# HARS1 – Histidine--tRNA ligase, cytoplasmic in Homo sapiens (entries 1 to 267 of 1068)

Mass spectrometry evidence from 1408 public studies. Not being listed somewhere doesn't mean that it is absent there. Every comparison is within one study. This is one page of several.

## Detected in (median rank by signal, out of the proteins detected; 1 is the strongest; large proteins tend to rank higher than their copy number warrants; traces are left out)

- BT-549 cells; no. 210 of 5900 (4 studies, 140 to 380)
- SK-MEL-2 cells; no. 250 of 8000 (1 study)
- GSC456 glioblastoma stem cells; no. 260 of 7000 (1 study)
- LS1034 cells; no. 310 of 7900 (1 study)
- H1299 cells; no. 310 of 7300 (3 studies, 240 to 520)
- bladder cancer cell lines; no. 260 of 4900 (1 study)
- KM12L4a cells; no. 280 of 5600 (1 study)
- cultured breast cell line; no. 340 of 6900 (1 study)
- nasal mucosa; no. 260 of 4000 (1 study)
- GAMG cells; no. 350 of 7000 (2 studies, 260 to 440)
- mammary epithelial and breast cancer cell lines; no. 280 of 4300 (1 study)
- SK-MEL-147 cells; no. 390 of 8000 (1 study)
- PNT1A cells; no. 330 of 5300 (1 study)
- OKF6/TERT1 cells; no. 300 of 4100 (1 study)
- skin epidermis; no. 72 of 240 (1 study)
- melanoma; no. 410 of 7300 (3 studies, 330 to 990)
- luminal progenitor cells; no. 370 of 5800 (1 study)
- PSN1 cells; no. 460 of 8900 (1 study)
- A375 cells; no. 360 of 5600 (16 studies, middle half 310 to 500)
- iPSC-derived astrocytes (Homo sapiens with JC polyomavirus); no. 420 of 7600 (1 study)
- activated CD4+ T cells; no. 290 of 3400 (1 study)
- UM-UC-3 cells; no. 320 of 4100 (2 studies, 290 to 360)
- HPNE cells; no. 360 of 4900 (1 study)
- placenta barrier model; no. 430 of 7000 (1 study)
- THP-1 macrophages (Homo sapiens with Vaccinia virus); no. 440 of 7200 (1 study)
- ARPE-19 cells; no. 420 of 6600 (2 studies, 74 to 760)
- urothelial cells; no. 460 of 7500 (1 study)
- limbal epithelial stem cells; no. 340 of 4100 (1 study)
- T-ALL cells; no. 460 of 7500 (1 study)
- giant cell tumor of bone cells; no. 450 of 7000 (1 study)
- HBEC3-KT cells; no. 370 of 4600 (1 study)
- MRC-5 cells (Homo sapiens with Simian adenovirus Y25 with Severe acute respiratory syndrome coronavirus 2); no. 430 of 5900 (1 study)
- renal proximal tubular epithelial cells (Homo sapiens with BK polyomavirus); no. 480 of 7500 (1 study)
- renal proximal tubular epithelial cells; no. 490 of 7500 (1 study)
- LNCaP AI cells; no. 460 of 6700 (1 study)
- urothelial cells (Homo sapiens with BK polyomavirus); no. 500 of 7500 (1 study)
- oocytes; no. 250 of 1900 (1 study)
- pleura; no. 430 of 5500 (1 study)
- cancer cell lines; no. 480 of 6900 (2 studies, 420 to 540)
- brain microvascular endothelial cells; no. 420 of 5300 (3 studies, 330 to 690)
- WM239A cells; no. 490 of 7200 (1 study)
- SW480 cells; no. 480 of 6700 (8 studies, middle half 450 to 550)
- mesenchymal stem cells; no. 460 of 6300 (3 studies, 390 to 650)
- astrocytes; no. 370 of 4000 (3 studies, 310 to 1000)
- H441 cells; no. 520 of 7600 (3 studies, 390 to 1200)
- Mast97 cells; no. 560 of 8700 (1 study)
- RKO cells; no. 430 of 5200 (9 studies, middle half 320 to 450)
- kidney tubular epithelial cells; no. 580 of 9200 (1 study)
- mesangial cells; no. 500 of 6800 (1 study)
- MNT-1 cells; no. 460 of 5800 (2 studies, 320 to 610)
- Hs68 cells; no. 210 of 1200 (1 study)
- MOLT-4 cells; no. 460 of 5600 (2 studies, 410 to 500)
- coronary artery smooth muscle cells; no. 370 of 3600 (2 studies, 280 to 460)
- cancer-associated fibroblasts; no. 510 of 6700 (2 studies, 490 to 520)
- iPSC-derived dopaminergic neurons; no. 580 of 8800 (1 study)
- OVSAHO cells; no. 440 of 5000 (1 study)
- MFM223 and MDA-MB-231 cells; no. 520 of 6900 (1 study)
- HEK293 Flp-In cells; no. 580 of 8400 (1 study)
- cholangiocytes; no. 550 of 7500 (1 study)
- induced regulatory T cells; no. 380 of 3500 (1 study)
- dermal lymphatic endothelial cells; no. 440 of 4600 (1 study)
- EA.hy926 cells; no. 570 of 7900 (2 studies, 560 to 570)
- SW1990 cells; no. 540 of 7000 (1 study)
- SiHa cells (Homo sapiens with Human papillomavirus type 16); no. 400 of 3900 (1 study)
- lymphoma cell lines; no. 620 of 9100 (1 study)
- pericytes; no. 520 of 6500 (1 study)
- tumor pericytes; no. 490 of 5600 (1 study)
- SH-SY5Y cells; no. 550 of 7100 (16 studies, middle half 500 to 720)
- LX-2 cells; no. 560 of 7300 (2 studies, 440 to 680)
- Flp-In 293 cells; no. 580 of 7700 (1 study)
- Hs 578T cells; no. 500 of 5600 (2 studies, 290 to 700)
- BLM cells; no. 580 of 7700 (1 study)
- iPSC-derived retinal pigment epithelium; no. 580 of 7600 (1 study)
- KM12C cells; no. 550 of 6800 (1 study)
- cultured cancer cells; no. 610 of 8300 (1 study)
- MCF7 and T47D cells; no. 580 of 7400 (1 study)
- MCF10A cells; no. 450 of 4500 (10 studies, middle half 400 to 680)
- MAST109 cells; no. 630 of 8700 (1 study)
- cervical squamous cell carcinoma cells; no. 540 of 6300 (1 study)
- liver spheroids; no. 520 of 5900 (1 study)
- MCF7-TR cells; no. 380 of 3100 (1 study)
- T47D cells; no. 440 of 4300 (8 studies, middle half 360 to 720)
- SCaBER cells; no. 500 of 5400 (1 study)
- A549 cells (Homo sapiens with Simian adenovirus Y25 with Severe acute respiratory syndrome coronavirus 2); no. 550 of 6400 (1 study)
- LPS141 cells; no. 620 of 8200 (1 study)
- Ishikawa cells; no. 500 of 5400 (2 studies, 400 to 610)
- epithelial cells; no. 370 of 2900 (1 study)
- UPMD2 cells; no. 390 of 3200 (1 study)
- AML cells; no. 530 of 5800 (4 studies, 350 to 2000)
- A2780 cells; no. 590 of 7300 (3 studies, 540 to 720)
- 1BR3-hTERT cells; no. 600 of 7400 (1 study)
- exocrine pancreas; no. 530 of 5800 (2 studies, 390 to 670)
- hTERT RPE-1 cells; no. 590 of 7100 (3 studies, 520 to 880)
- lymphoblastoid cells; no. 420 of 3600 (2 studies, 240 to 600)
- KCNR cells; no. 660 of 8700 (1 study)
- patient-derived tumoroids; no. 580 of 6600 (1 study)
- HUVEC-CS cells; no. 550 of 5900 (1 study)
- HFFF-TERT fibroblasts (Homo sapiens with Human betaherpesvirus 5); no. 600 of 7000 (2 studies)
- pancreatic β-like cell spheroids; no. 350 of 2400 (1 study)
- low-grade serous ovarian cancer cells; no. 420 of 3400 (1 study)
- osteoblasts; no. 610 of 7100 (1 study)
- A549-hACE2 cells; no. 600 of 6700 (1 study)
- pericytes (Homo sapiens with Human immunodeficiency virus 1 with Severe acute respiratory syndrome coronavirus 2); no. 590 of 6500 (1 study)
- 451Lu cells; no. 460 of 4000 (1 study)
- T24 cells; no. 490 of 4400 (4 studies, 330 to 620)
- embryoid bodies; no. 630 of 7200 (1 study)
- KM12SM cells; no. 610 of 6700 (1 study)
- HMC3 cells; no. 670 of 8200 (1 study)
- WI-38 cells; no. 380 of 2500 (1 study)
- stratum corneum; no. 450 of 3500 (1 study)
- CHP-212 cells; no. 330 of 1900 (1 study)
- lentoid bodies; no. 700 of 8700 (1 study)
- pericytes (Homo sapiens with Severe acute respiratory syndrome coronavirus 2); no. 610 of 6500 (1 study)
- SK-N-SH cells (Homo sapiens with Severe acute respiratory syndrome coronavirus 2); no. 520 of 4600 (1 study)
- stem cell-derived islets; no. 520 of 4700 (1 study)
- dental pulp stem cells; no. 500 of 4400 (1 study)
- A549-hACE2 cells (Homo sapiens with Severe acute respiratory syndrome coronavirus 2); no. 620 of 6700 (1 study)
- iPSC-derived neuronal cells; no. 670 of 7600 (1 study)
- SW480 and SW620 cells; no. 470 of 3700 (1 study)
- A549 cells (Homo sapiens with Influenza A virus); no. 650 of 7100 (4 studies, 550 to 970)
- iPSC-derived myoblasts; no. 590 of 5700 (1 study)
- CHME3 cells; no. 480 of 3800 (1 study)
- bone marrow mesenchymal stem cells; no. 490 of 4000 (3 studies, 370 to 770)
- CD4+CCR6+ T cells; no. 550 of 5000 (1 study)
- A549 cells; no. 610 of 6200 (31 studies, middle half 490 to 770)
- SaOS-2 cells; no. 650 of 7000 (1 study)
- BEAS-2B cells; no. 390 of 2500 (3 studies, 370 to 1100)
- Caco-2 cells (Homo sapiens with Severe acute respiratory syndrome coronavirus 2); no. 570 of 5200 (3 studies, 500 to 1300)
- SNU-387 cells; no. 630 of 6300 (2 studies, 550 to 720)
- HT-1080 cells; no. 560 of 5000 (5 studies, 200 to 900)
- choroid plexus organoids; no. 630 of 6300 (1 study)
- NCI-H1975 cells; no. 590 of 5500 (2 studies, 490 to 700)
- trophectoderm-like cells; no. 750 of 8600 (1 study)
- LNCaP cells; no. 570 of 5000 (8 studies, middle half 460 to 630)
- Panc-1 cells; no. 600 of 5600 (8 studies, middle half 550 to 630)
- HUVEC; no. 630 of 6000 (7 studies, 320 to 1300)
- LN-18 cells; no. 380 of 2300 (1 study)
- gingival fibroblasts (Homo sapiens with Human alphaherpesvirus 1); no. 580 of 5200 (1 study)
- SW1463 cells; no. 750 of 8600 (1 study)
- U-87 MG cells; no. 580 of 5200 (4 studies, 350 to 800)
- OV81.2 cells; no. 690 of 7200 (1 study)
- SNU-C5 cells (Homo sapiens with Escherichia coli); no. 770 of 9100 (1 study)
- HLE-B3 cells; no. 550 of 4600 (1 study)
- COR-L24 cells; no. 750 of 8500 (1 study)
- Caki-2 cells; no. 460 of 3300 (1 study)
- fibroblasts (Homo sapiens with Murine respirovirus); no. 700 of 7300 (1 study)
- SW620 cells; no. 660 of 6500 (5 studies, 550 to 1100)
- BJ fibroblasts; no. 410 of 2500 (1 study)
- MRC-5 cells; no. 480 of 3500 (3 studies, 410 to 650)
- KM12 cells; no. 610 of 5500 (2 studies, 470 to 750)
- U251 cells; no. 600 of 5400 (3 studies, 290 to 680)
- MEG-01 cells; no. 700 of 7300 (2 studies, 660 to 740)
- JeKo-1 cells; no. 610 of 5500 (1 study)
- memory T cells; no. 610 of 5500 (1 study)
- iPSC-derived astrocytes; no. 680 of 6800 (3 studies, 650 to 830)
- HCT116 cells; no. 580 of 4900 (33 studies, middle half 480 to 720)
- MDA-MB-231 cells; no. 540 of 4300 (38 studies, middle half 410 to 790)
- A1847 cells; no. 550 of 4400 (1 study)
- SeAx cells; no. 490 of 3500 (1 study)
- naive T cells; no. 610 of 5400 (1 study)
- 2-cell embryo; no. 650 of 6100 (1 study)
- bone marrow plasma cells; no. 590 of 4900 (2 studies, 320 to 860)
- dermal microvascular endothelial cells; no. 680 of 6700 (2 studies, 680 to 690)
- NIH:OVCAR-3 cells; no. 590 of 4900 (1 study)
- CD8+ CAR-T cells; no. 670 of 6400 (1 study)
- tumor; no. 670 of 6200 (1 study)
- NCI-H2030 cells; no. 680 of 6500 (2 studies, 470 to 890)
- osteosarcoma cells; no. 710 of 7100 (1 study)
- endothelial cells; no. 440 of 2700 (2 studies, 410 to 470)
- fibroblasts; no. 640 of 5700 (6 studies, 480 to 1300)
- trigeminal ganglion; no. 410 of 2300 (1 study)
- MIA PaCa-2 cells; no. 600 of 5000 (10 studies, middle half 470 to 680)
- SNU-C5 cells; no. 760 of 8000 (1 study)
- naive pluripotent stem cells; no. 560 of 4300 (1 study)
- MKL-1 cells (Homo sapiens with Merkel cell polyomavirus); no. 540 of 3900 (1 study)
- fibroblasts (Homo sapiens with human cytomegalovirus); no. 700 of 6600 (1 study)
- SNU-423 cells; no. 700 of 6600 (1 study)
- LM2 cells; no. 740 of 7400 (1 study)
- A-498 cells; no. 630 of 5300 (2 studies, 600 to 670)
- MDA-MB-436 cells; no. 350 of 1600 (1 study)
- germinal vesicle oocytes; no. 680 of 6000 (1 study)
- colorectal cancer organoids; no. 600 of 4600 (4 studies, 520 to 1200)
- NB1 cells; no. 810 of 8300 (2 studies, 690 to 920)
- colon cancer cells; no. 690 of 6100 (1 study)
- HT-29 cells; no. 750 of 7100 (6 studies, 590 to 2400)
- Flp-In T-REx 293 cells; no. 810 of 8300 (1 study)
- HFFF-TERT fibroblasts; no. 740 of 6900 (2 studies, 680 to 790)
- T-REx-293 cells; no. 750 of 7100 (2 studies, 690 to 810)
- A375R cells; no. 670 of 5600 (1 study)
- HEK293 cells; no. 600 of 4600 (49 studies, middle half 490 to 750)
- BJ-5ta cells; no. 720 of 6400 (1 study)
- Ewing sarcoma xenograft tumors (Homo sapiens with Mus musculus); no. 670 of 5600 (1 study)
- neuroblastoma cells; no. 550 of 3800 (1 study)
- neural stem cells; no. 820 of 8400 (2 studies, 740 to 900)
- midbrain organoids; no. 590 of 4400 (2 studies, 540 to 650)
- SD-1 cells; no. 680 of 5700 (1 study)
- BT-474 cells; no. 690 of 5800 (4 studies, 210 to 2100)
- induced neurons; no. 690 of 5900 (5 studies, 470 to 1800)
- HFFF2 cells (Homo sapiens with Human betaherpesvirus 5); no. 740 of 6800 (1 study)
- A549 cells (Homo sapiens with Influenza B virus); no. 660 of 5300 (1 study)
- HFFF-TERT fibroblasts (Homo sapiens with Vaccinia virus); no. 750 of 6900 (2 studies, 700 to 810)
- Tig120 fibroblasts; no. 530 of 3500 (1 study)
- ES-2 cells; no. 630 of 4800 (1 study)
- MCF-7 cells; no. 600 of 4400 (34 studies, middle half 460 to 770)
- SNU-475 cells; no. 290 of 1000 (1 study)
- CaOV3 cells; no. 650 of 5000 (1 study)
- DKFZ-BT40 cells; no. 690 of 5600 (1 study)
- pluripotent stem cells; no. 690 of 5600 (1 study)
- ovarian clear cell carcinoma cells; no. 720 of 6100 (1 study)
- MM.1S cells; no. 680 of 5400 (7 studies, 380 to 1100)
- pancreatic islets; no. 630 of 4700 (3 studies, 440 to 1400)
- honeycomb cyst airway; no. 550 of 3500 (1 study)
- NCI-H929 cells; no. 860 of 8500 (1 study)
- Expi293F cells; no. 540 of 3400 (1 study)
- leukemic stem/progenitor cells; no. 830 of 7800 (1 study)
- NCM460 cells; no. 340 of 1300 (1 study)
- QBI-293 cells; no. 790 of 7000 (1 study)
- AGS cells; no. 680 of 5300 (3 studies, 620 to 850)
- IGROV1 cells; no. 680 of 5200 (1 study)
- hematopoietic stem cells; no. 560 of 3500 (1 study)
- THP-1 cells (Homo sapiens with Semliki Forest virus); no. 660 of 4900 (1 study)
- Ramos cells; no. 640 of 4500 (5 studies, 440 to 1300)
- NCI-H1568 cells; no. 800 of 7200 (1 study)
- N/TERT keratinocytes; no. 650 of 4700 (1 study)
- vertebra; no. 720 of 5700 (1 study)
- SUIT-2.028 cells; no. 400 of 1700 (1 study)
- prostate cancer cells; no. 800 of 7100 (3 studies, 780 to 1300)
- TT cells; no. 860 of 8100 (1 study)
- OECM-1 cells; no. 780 of 6700 (1 study)
- KURAMOCHI cells; no. 680 of 5100 (1 study)
- intermediate monocytes; no. 610 of 4100 (1 study)
- A549 cells (Homo sapiens with Human adenovirus C serotype 5); no. 720 of 5600 (1 study)
- U1 cells (Homo sapiens with Human immunodeficiency virus 1); no. 770 of 6400 (1 study)
- intestinal epithelial cell monolayers; no. 710 of 5500 (1 study)
- WPMY-1 cells; no. 530 of 3100 (1 study)
- RD cells (Homo sapiens with Enterovirus A71); no. 490 of 2600 (1 study)
- SIG-M5 cells; no. 740 of 5800 (1 study)
- T2 cells; no. 660 of 4700 (1 study)
- lung endothelial cells; no. 900 of 8500 (1 study)
- PC-3 cells; no. 700 of 5200 (9 studies, middle half 570 to 790)
- IMR-90 cells; no. 900 of 8500 (1 study)
- 293T cells (Homo sapiens with Severe acute respiratory syndrome coronavirus 2); no. 850 of 7600 (1 study)
- BE(2)-C cells; no. 720 of 5400 (2 studies, 640 to 810)
- H4 cells; no. 700 of 5100 (1 study)
- skin organoid epidermis; no. 830 of 7100 (1 study)
- DU145 cells; no. 780 of 6200 (2 studies, 740 to 820)
- A549-ACE2 cells (Homo sapiens with Severe acute respiratory syndrome coronavirus 2); no. 750 of 5700 (3 studies, 680 to 1300)
- mobilized peripheral blood CD34+ cells; no. 900 of 8300 (1 study)
- WaGa cells (Homo sapiens with Merkel cell polyomavirus); no. 640 of 4200 (1 study)
- Huh7 cells (Homo sapiens with SARS coronavirus); no. 800 of 6500 (1 study)
- H4 neuroglioma cells; no. 580 of 3500 (1 study)
- trophectoderm stem cells; no. 550 of 3000 (1 study)
- small airway; no. 510 of 2600 (1 study)
- enteroids; no. 790 of 6300 (1 study)
- JJN-3 cells; no. 920 of 8400 (1 study)
- 22Rv1 cells; no. 720 of 5100 (8 studies, middle half 560 to 1200)
- AC16 cells; no. 810 of 6500 (2 studies, 770 to 840)
- CD4+ CAR-T cells; no. 720 of 5100 (1 study)
- pancreas; no. 680 of 4500 (5 studies, 190 to 860)
- skin fibroblasts; no. 640 of 4100 (9 studies, middle half 550 to 800)
- LM3 cells; no. 730 of 5300 (1 study)
- Burkitt lymphoma tumor; no. 700 of 4900 (1 study)
- colon goblet cells; no. 830 of 6800 (1 study)
- U2OS cells; no. 730 of 5200 (18 studies, middle half 660 to 1100)
- LN-229 cells; no. 330 of 1100 (1 study)
- ECRF24 cells; no. 590 of 3300 (1 study)
- brain endothelial cells; no. 940 of 8500 (1 study)